== Zea mays LOC100191549 – Glutamate decarboxylase [B4F972] ==

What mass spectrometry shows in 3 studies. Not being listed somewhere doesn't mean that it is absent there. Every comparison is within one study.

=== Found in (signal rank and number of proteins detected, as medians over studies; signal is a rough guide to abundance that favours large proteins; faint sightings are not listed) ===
leaf; #350 of 1500 (1 study)
root; #500 of 2200 (3 studies, 170 to 760)

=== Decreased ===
leaves of popcorn maize seedlings of the osmotic-tolerant inbred line 1824-2 | PEG osmotic stress vs control in tolerant line | 2.4x (n=3)
roots of greenhouse-grown maize plants inoculated with Andropogon virginicus soil rhizobiota | live vs autoclaved Andropogon inoculum, both under ambient moisture | 1.5x (n=3)